**Myosin light chain 6 (MYL6), Felis catus**

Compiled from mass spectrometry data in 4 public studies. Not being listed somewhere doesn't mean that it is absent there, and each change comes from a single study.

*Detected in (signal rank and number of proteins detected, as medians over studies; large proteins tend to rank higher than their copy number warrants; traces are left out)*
• oocytes [no. 400 of 3200 (1 study)]
• adipose tissue [no. 210 of 350 (1 study)]
• connective tissue [no. 560 of 1800 (1 study)]
• blood serum [no. 530 of 1600 (1 study)]
• heart [no. 330 of 530 (1 study)]
• skeletal muscle [no. 1100 of 2100 (1 study)]